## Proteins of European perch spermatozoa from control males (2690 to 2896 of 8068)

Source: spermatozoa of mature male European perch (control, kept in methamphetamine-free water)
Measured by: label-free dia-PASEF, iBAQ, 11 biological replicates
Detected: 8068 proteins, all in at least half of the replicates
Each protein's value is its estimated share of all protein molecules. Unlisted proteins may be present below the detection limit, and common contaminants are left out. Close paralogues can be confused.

PFLUV_G00088860 Short myomegalin-like EB1 binding protein N-terminal domain-containing protein [A0A6A5FAA3]	8.3 ppm
PFLUV_G00033100 Transcription factor 25 [A0A6A5FCA9]	8.3 ppm
EPR50_G00120340 Band 4.1-like protein 5 [A0A484CVX9]	8.3 ppm
PFLUV_G00020450 Ribosomal protein S6 kinase beta-1 [A0A6A5EWX7]	8.3 ppm
PFLUV_G00235120 BHLH domain-containing protein [A0A6A5DYI3]	8.3 ppm
EPR50_G00105950 Uncharacterized protein [A0A484CWU3]	8.3 ppm
PFLUV_G00132090 Peroxiredoxin-6 [A0A6A5E407]	8.3 ppm
EPR50_G00045720 Protein prenyltransferase alpha subunit repeat-containing protein 1 [A0A484DA52]	8.3 ppm
EPR50_G00126370 Multiple myeloma tumor-associated protein 2-like N-terminal domain-containing protein [A0A484CTQ2]	8.3 ppm
PFLUV_G00231920 C1q domain-containing protein [A0A6A5E8R7]	8.2 ppm
PFLUV_G00048300 Specifically androgen-regulated gene protein [A0A6A5FLZ6]	8.2 ppm
PFLUV_G00006030 Uncharacterized protein [A0A6A5FJC0]	8.2 ppm
EPR50_G00120880 Collagen alpha-2(V) chain [A0A484CW52]	8.2 ppm
PFLUV_G00100640 G-protein coupled receptors family 1 profile domain-containing protein [A0A6A5FBZ4]	8.2 ppm
EPR50_G00200220 GRF-type domain-containing protein [A0A484C8I6]	8.2 ppm
PFLUV_G00017030 Uncharacterized protein [A0A6A5FJP0]	8.2 ppm
PFLUV_G00061140 Rad4 beta-hairpin domain-containing protein [A0A6A5FFS3]	8.2 ppm
PFLUV_G00095090 Pro-adrenomedullin [A0A6A5F048]	8.2 ppm
EPR50_G00235880 Uncharacterized protein [A0A484BY44]	8.2 ppm
PFLUV_G00033830 Centriole, cilia and spindle-associated protein a [A0A6A5ETY5]	8.2 ppm
PFLUV_G00160630 Tenascin-like [A0A6A5E1M9]	8.2 ppm
EPR50_G00013550 Arf-GAP domain-containing protein [A0A484DK72]	8.2 ppm
EPR50_G00225240 Homeobox domain-containing protein [A0A484C0M1]	8.2 ppm
EPR50_G00103570 PDZ domain-containing protein [A0A484D2T1]	8.2 ppm
EPR50_G00032190 Calponin-homology (CH) domain-containing protein [A0A484DJ46]	8.2 ppm
PFLUV_G00163840 Uncharacterized protein [A0A6A5DXP9]	8.2 ppm
PFLUV_G00098630 Protein phosphatase 1 regulatory subunit [A0A6A5F6L1]	8.2 ppm
PFLUV_G00166530 SH3 domain-containing protein [A0A6A5EYE5]	8.2 ppm
PFLUV_G00265810 DAGKc domain-containing protein [A0A6A5DUR2]	8.2 ppm
EPR50_G00096300 Uncharacterized protein [A0A484CZ46]	8.2 ppm
PFLUV_G00141790 Asparagine synthetase domain-containing protein 1 [A0A6A5F4A9]	8.1 ppm
PFLUV_G00004740 Ras-associating and dilute domain-containing protein [A0A6A5FQF0]	8.1 ppm
PFLUV_G00197750 WD repeat-containing protein 91 [A0A6A5EMN9]	8.1 ppm
PFLUV_G00232870 Akirin-2 [A0A6A5ELD2]	8.1 ppm
PFLUV_G00114400 Myocilin [A0A6A5EVH9]	8.1 ppm
PFLUV_G00127990 AAA+ ATPase domain-containing protein [A0A6A5EXN6]	8.1 ppm
PFLUV_G00052450 C2H2-type domain-containing protein [A0A6A5EKT0]	8.1 ppm
PFLUV_G00132600 Cell division control protein 73 C-terminal domain-containing protein [A0A6A5E447]	8.1 ppm
EPR50_G00192780 NACHT domain-containing protein [A0A484CA14]	8.1 ppm
PFLUV_G00173350 Meiosis inhibitor protein 1 [A0A6A5E941]	8.1 ppm
EPR50_G00019690 Uncharacterized protein [A0A484DP06]	8.1 ppm
PFLUV_G00083640 NTR domain-containing protein [A0A6A5FDN6]	8.1 ppm
PFLUV_G00120240 Homeobox domain-containing protein [A0A6A5EZG4]	8.1 ppm
EPR50_G00096580 Calponin-homology (CH) domain-containing protein [A0A484CZE1]	8.1 ppm
EPR50_G00150220 Fibrillar collagen NC1 domain-containing protein [A0A484CKF1]	8.1 ppm
PFLUV_G00229190 Sidoreflexin [A0A6A5DQA7]	8.1 ppm
EPR50_G00229840 Cyclic AMP-responsive element-binding protein 3-like protein 2 [A0A484BZ55]	8.1 ppm
EPR50_G00209900 MPN domain-containing protein [A0A484C225]	8.1 ppm
EPR50_G00030410 BCL2 binding component 3 [A0A484DIL7]	8.1 ppm
EPR50_G00055280 UDP-glucuronosyltransferase [A0A484DEZ2]	8.1 ppm
EPR50_G00055190 Cilia- and flagella-associated protein 157 [A0A484DCN8]	8.1 ppm
PFLUV_G00221320 CEP170 C-terminal domain-containing protein [A0A6A5DZG7]	8.1 ppm
PFLUV_G00006580 Leucine-rich repeat protein SHOC-2 [A0A6A5FQK6]	8.1 ppm
EPR50_G00190520 MANSC domain-containing protein [A0A484CAJ5]	8.1 ppm
PFLUV_G00178440 Tyrosine-protein kinase [A0A6A5DXK3]	8.1 ppm
PFLUV_G00227390 Helicase, lymphoid-specific [A0A6A5E688]	8.1 ppm
EPR50_G00222750 Uncharacterized protein [A0A484C0B8]	8.1 ppm
EPR50_G00072730 LIM zinc-binding domain-containing protein [A0A484D4J8]	8 ppm
PFLUV_G00079470 SMB domain-containing protein [A0A6A5EDZ2]	8 ppm
PFLUV_G00129720 EXS domain-containing protein [A0A6A5F494]	8 ppm
PFLUV_G00101970 EF-hand domain-containing protein [A0A6A5ED41]	8 ppm
EPR50_G00054740 Uncharacterized protein [A0A484DD61]	8 ppm
PFLUV_G00184150 AIG1-type G domain-containing protein [A0A6A5EX31]	8 ppm
PFLUV_G00079370 Adhesion G protein-coupled receptor B1a [A0A6A5F6K8]	8 ppm
PFLUV_G00044040 Exportin-2 [A0A6A5FJV6]	8 ppm
EPR50_G00011850 GTP-binding protein 1 [A0A484DKE8]	8 ppm
EPR50_G00021160 Integrase catalytic domain-containing protein [A0A484DMD1]	8 ppm
EPR50_G00038840 Arginine-glutamic acid dipeptide (RE) repeats b [A0A484DFJ3]	8 ppm
EPR50_G00090980 Treslin N-terminal domain-containing protein [A0A484D3Z5]	8 ppm
PFLUV_G00192730 X-ray radiation resistance-associated protein 1 [A0A6A5EJX9]	8 ppm
EPR50_G00199590 snRNA-activating protein complex subunit 2 [A0A484C7J9]	8 ppm
PFLUV_G00115030 Circadian locomoter output cycles protein kaput [A0A6A5EVM7]	8 ppm
PFLUV_G00245890 NADPH oxidase organizer 1b [A0A6A5E4Q5]	8 ppm
EPR50_G00142960 SAM domain-containing protein [A0A484CP91]	8 ppm
PFLUV_G00029940 SHC-transforming protein 4 [A0A6A5FHX4]	8 ppm
PFLUV_G00029890 proton-translocating NAD(P)(+) transhydrogenase [A0A6A5FNE7]	8 ppm
EPR50_G00241210 Aryl hydrocarbon receptor [A0A484BYQ5]	8 ppm
PFLUV_G00136480 PPM-type phosphatase domain-containing protein [A0A6A5F0L2]	8 ppm
PFLUV_G00249070 ATP-dependent DNA helicase [A0A6A5EEF9]	8 ppm
EPR50_G00195460 Solute carrier family 12 member 6 [A0A484CEN7]	8 ppm
PFLUV_G00048970 Inositol-pentakisphosphate 2-kinase [A0A6A5FA54]	8 ppm
EPR50_G00081670 MBD domain-containing protein [A0A484D702]	8 ppm
FMO2 Dimethylaniline monooxygenase [n-oxide-forming] 2 [A0A6A5FD14]	8 ppm
PFLUV_G00216960 Ig-like domain-containing protein [A0A6A5ELR8]	7.9 ppm
PFLUV_G00260480 MANSC domain-containing protein [A0A6A5DU75]	7.9 ppm
PFLUV_G00254990 Protein disulfide-isomerase A4 [A0A6A5EG90]	7.9 ppm
EPR50_G00192590 RecA family profile 1 domain-containing protein [A0A484CG08]	7.9 ppm
PFLUV_G00079560 Protoporphyrinogen oxidase [A0A6A5FAC1]	7.9 ppm
PFLUV_G00154710 Biotinidase [A0A6A5DZP0]	7.9 ppm
PFLUV_G00244790 Mitochondrial Rho GTPase [A0A6A5DWV6]	7.9 ppm
EPR50_G00202100 ornithine decarboxylase [A0A484CAE5]	7.9 ppm
PFLUV_G00046100 Bromodomain and PHD finger-containing protein 3 [A0A6A5F9J2]	7.9 ppm
EPR50_G00184970 Cilia- and flagella-associated protein 206 [A0A484C860]	7.9 ppm
PFLUV_G00158410 Cyclin-dependent kinase 5 activator [A0A6A5F3I3]	7.9 ppm
PFLUV_G00145070 C2H2-type domain-containing protein [A0A6A5ENK4]	7.9 ppm
PFLUV_G00004310 GRF-type domain-containing protein [A0A6A5FRG3]	7.9 ppm
PFLUV_G00242440 TGF-beta family profile domain-containing protein [A0A6A5E3X5]	7.9 ppm
EPR50_G00025700 Striatin N-terminal domain-containing protein [A0A484DI10]	7.9 ppm
EPR50_G00085960 UNC-45/Cro1/She4 central domain-containing protein [A0A484D280]	7.9 ppm
PFLUV_G00164060 Uncharacterized protein [A0A6A5EQ19]	7.9 ppm
PFLUV_G00041520 Ellis-van Creveld syndrome protein [A0A6A5FBT2]	7.9 ppm
PFLUV_G00066310 RING-type E3 ubiquitin transferase [A0A6A5F5Y9]	7.9 ppm
EPR50_G00078360 G-protein coupled receptors family 1 profile domain-containing protein [A0A484D7S4]	7.9 ppm
EPR50_G00123650 SH2 domain-containing protein [A0A484CP63]	7.9 ppm
EPR50_G00101100 Nuclear receptor subfamily 2 group F member 6 [A0A484D0I0]	7.9 ppm
PFLUV_G00262550 Protein artemis [A0A6A5E008]	7.9 ppm
PFLUV_G00214710 Uncharacterized protein [A0A6A5DT19]	7.9 ppm
PFLUV_G00047020 Aurora kinase [A0A6A5F9R0]	7.9 ppm
EPR50_G00014110 Small acidic protein-like domain-containing protein [A0A484DMF5]	7.9 ppm
EPR50_G00218860 G-protein coupled receptors family 1 profile domain-containing protein [A0A484C444]	7.9 ppm
PFLUV_G00052420 HECT domain-containing protein [A0A6A5FI60]	7.9 ppm
PFLUV_G00043880 Ubiquitin carboxyl-terminal hydrolase 4 [A0A6A5FHU1]	7.9 ppm
PFLUV_G00046150 SAM domain-containing protein [A0A6A5ERF4]	7.8 ppm
PFLUV_G00200640 Uncharacterized protein [A0A6A5DTY4]	7.8 ppm
PFLUV_G00155510 Potassium voltage-gated channel subfamily Q member 4 [A0A6A5EGL6]	7.8 ppm
RPS3A Small ribosomal subunit protein eS1 [A0A6A5FRW3]	7.8 ppm
EPR50_G00154810 Serine hydroxymethyltransferase, cytosolic [A0A484CN87]	7.8 ppm
PFLUV_G00154070 Homeobox domain-containing protein [A0A6A5DZG1]	7.8 ppm
PFLUV_G00032890 Cap-specific mRNA (nucleoside-2-O-)-methyltransferase 2 [A0A6A5FC92]	7.8 ppm
PFLUV_G00157490 T-box domain-containing protein [A0A6A5ESP5]	7.8 ppm
PFLUV_G00180330 PAT complex subunit CCDC47 [A0A6A5EB22]	7.8 ppm
PFLUV_G00187970 BTB/POZ domain-containing protein KCTD7 [A0A6A5EGP7]	7.8 ppm
PFLUV_G00272480 RAP domain-containing protein [A0A6A5E7E6]	7.8 ppm
PFLUV_G00137850 choline-phosphate cytidylyltransferase [A0A6A5F107]	7.8 ppm
PFLUV_G00063050 selenide, water dikinase [A0A6A5FK29]	7.8 ppm
EPR50_G00138280 Uncharacterized protein [A0A484CMJ6]	7.8 ppm
PFLUV_G00233890 Exocyst complex component 5 [A0A6A5EFR3]	7.8 ppm
PFLUV_G00194470 Kinesin motor domain-containing protein [A0A6A5ED70]	7.8 ppm
PFLUV_G00055410 Small ribosomal subunit protein mS38 [A0A6A5FEH7]	7.8 ppm
EPR50_G00136650 Phospholipase [A0A484CM91]	7.8 ppm
EPR50_G00037330 Fibrillar collagen NC1 domain-containing protein [A0A484DE54]	7.8 ppm
PFLUV_G00136440 Uncharacterized protein [A0A6A5E5B7]	7.8 ppm
PFLUV_G00086540 IF rod domain-containing protein [A0A6A5EFT2]	7.8 ppm
EPR50_G00218800 Uncharacterized protein [A0A484CBJ9]	7.8 ppm
PFLUV_G00004230 Hsp90 co-chaperone Cdc37 [A0A6A5FQD5]	7.8 ppm
PFLUV_G00233240 Pseudouridine synthase RsuA/RluA-like domain-containing protein [A0A6A5E979]	7.8 ppm
EPR50_G00190490 Transcription factor AP-2 C-terminal domain-containing protein [A0A484CAW7]	7.8 ppm
PFLUV_G00044220 Ubiquitin carboxyl-terminal hydrolase [A0A6A5FLW0]	7.8 ppm
EPR50_G00017910 Ufm1-specific protease 2 [A0A484DLW3]	7.8 ppm
PFLUV_G00138960 XPG-I domain-containing protein [A0A6A5E5D4]	7.7 ppm
PFLUV_G00135630 C2H2-type domain-containing protein [A0A6A5F0D1]	7.7 ppm
PFLUV_G00169220 Amine oxidase [A0A6A5EZ26]	7.7 ppm
PFLUV_G00223020 PDZ domain-containing protein [A0A6A5E545]	7.7 ppm
EPR50_G00157370 Cerebellar degeneration-related protein 2a [A0A484CG54]	7.7 ppm
EPR50_G00074180 Opioid growth factor receptor (OGFr) conserved domain-containing protein [A0A484D535]	7.7 ppm
PFLUV_G00188000 Uncharacterized protein [A0A6A5EH36]	7.7 ppm
PFLUV_G00181450 Tetratricopeptide repeat protein 30 [A0A6A5EM33]	7.7 ppm
EPR50_G00103530 C-type lectin domain-containing protein [A0A6A5ET53]	7.7 ppm
EPR50_G00227300 Pyruvate dehydrogenase E1 component subunit alpha [A0A484C6F6]	7.7 ppm
PFLUV_G00121510 BTB domain-containing protein [A0A6A5F666]	7.7 ppm
PFLUV_G00223320 Homeobox domain-containing protein [A0A6A5EBN1]	7.7 ppm
PFLUV_G00258590 Tesmin/TSO1-like CXC domain-containing protein [A0A6A5DPH8]	7.7 ppm
PFLUV_G00228090 Ras guanyl-releasing protein 3 [A0A6A5DSF0]	7.7 ppm
EPR50_G00245120 C2H2-type domain-containing protein [A0A484BYE3]	7.7 ppm
RNF8 E3 ubiquitin-protein ligase CHFR [A0A6A5DST1]	7.7 ppm
PFLUV_G00225020 Fibronectin type-III domain-containing protein [A0A6A5EPE8]	7.6 ppm
PFLUV_G00070530 Oxysterol-binding protein [A0A6A5F3G8]	7.6 ppm
EPR50_G00016280 Fibronectin type-III domain-containing protein [A0A484DKQ5]	7.6 ppm
PFLUV_G00031060 Cullin family profile domain-containing protein [A0A6A5ET71]	7.6 ppm
PFLUV_G00125070 Dystrophin related protein 2 [A0A6A5F2A4]	7.6 ppm
EPR50_G00141330 Coiled-coil domain-containing protein 15 [A0A484CSY5]	7.6 ppm
EPR50_G00210650 Otopetrin 3 [A0A484C9N7]	7.6 ppm
PFLUV_G00096040 DH domain-containing protein [A0A6A5FE57]	7.6 ppm
EPR50_G00013460 Metal transporter [A0A484DMC6]	7.6 ppm
PFLUV_G00057760 ELKS/RAB6-interacting/CAST family member 2 [A0A6A5F9L8]	7.6 ppm
PFLUV_G00021670 cGMP-inhibited 3,5-cyclic phosphodiesterase A [A0A6A5FQ44]	7.6 ppm
EPR50_G00070620 KIND domain-containing protein [A0A484DAU7]	7.6 ppm
PFLUV_G00138350 Junctional cadherin 5 associated a [A0A6A5ESX5]	7.6 ppm
EPR50_G00105710 glutathione-disulfide reductase [A0A484CX93]	7.6 ppm
EPR50_G00107380 Cadherin domain-containing protein [A0A484CXP6]	7.6 ppm
PFLUV_G00007160 DUF5745 domain-containing protein [A0A6A5FHA6]	7.6 ppm
EPR50_G00014200 R3H domain-containing protein [A0A484DL18]	7.6 ppm
PFLUV_G00148980 Immunoglobulin subtype domain-containing protein [A0A6A5F3M6]	7.6 ppm
EPR50_G00033970 C2H2-type domain-containing protein [A0A484DDT9]	7.6 ppm
EPR50_G00082160 PDZ domain-containing protein [A0A484D7E7]	7.6 ppm
PFLUV_G00134670 Beta-1,4-galactosyltransferase [A0A6A5ERV8]	7.6 ppm
PFLUV_G00031240 Cadherin domain-containing protein [A0A6A5FN12]	7.6 ppm
EPR50_G00222360 Armadillo repeat-containing domain-containing protein [A0A484C652]	7.6 ppm
PFLUV_G00174890 GP-PDE domain-containing protein [A0A6A5ETG9]	7.6 ppm
PFLUV_G00177650 protein-ribulosamine 3-kinase [A0A6A5EUB2]	7.6 ppm
PFLUV_G00159060 Gap junction protein [A0A6A5F1J0]	7.6 ppm
PFLUV_G00172130 Ataxin-2 C-terminal domain-containing protein [A0A6A5EX97]	7.6 ppm
PFLUV_G00182480 U1 small nuclear ribonucleoprotein 70 kDa [A0A6A5EZR5]	7.6 ppm
PFLUV_G00236410 Uncharacterized protein [A0A6A5EGL8]	7.6 ppm
EPR50_G00004810 Meiosis-specific nuclear structural protein 1 [A0A484DNQ2]	7.6 ppm
EPR50_G00146510 RRM domain-containing protein [A0A484CIN6]	7.6 ppm
EPR50_G00201470 KASH domain-containing protein [A0A484C4B6]	7.6 ppm
PFLUV_G00010270 Uncharacterized protein [A0A6A5FRP8]	7.6 ppm
PFLUV_G00181590 Small monomeric GTPase [A0A6A5ELU5]	7.6 ppm
EPR50_G00201060 MAM domain-containing protein [A0A484C491]	7.6 ppm
EPR50_G00191610 Cytochrome P450 2K1-like [A0A484C9T0]	7.5 ppm
EPR50_G00186120 Solute carrier family 23 member 1-like [A0A484C8C6]	7.5 ppm
PFLUV_G00155670 Protein kinase domain-containing protein [A0A6A5F2Z7]	7.5 ppm
EPR50_G00238070 RNA helicase [A0A484BZC8]	7.5 ppm
EPR50_G00014650 B box-type domain-containing protein [A0A484DLV3]	7.5 ppm
EPR50_G00028620 Ribosome biogenesis protein NOP53 [A0A484DJ34]	7.5 ppm
PFLUV_G00195880 Bifunctional lysine-specific demethylase and histidyl-hydroxylase [A0A6A5EX09]	7.5 ppm
EPR50_G00092750 PCNA-associated factor [A0A484D5L7]	7.5 ppm
PFLUV_G00121830 Family with sequence similarity 53 member C [A0A6A5F2S4]	7.5 ppm
PFLUV_G00159770 chitin synthase [A0A6A5F0D0]	7.5 ppm
PFLUV_G00053770 Phospholipid-transporting ATPase [A0A6A5FID8]	7.5 ppm
PFLUV_G00208410 Uncharacterized protein [A0A6A5E6J4]	7.5 ppm
PFLUV_G00018310 Alpha-2-macroglobulin-like [A0A6A5EVH7]	7.5 ppm
EPR50_G00042100 IF rod domain-containing protein [A0A484DG57]	7.5 ppm
EPR50_G00035930 Polyhomeotic-like protein 2 [A0A484DEQ8]	7.5 ppm
PFLUV_G00150550 Rho GTPase-activating protein 15 [A0A6A5EXT4]	7.5 ppm
EPR50_G00030380 C3H1-type domain-containing protein [A0A484DIS1]	7.5 ppm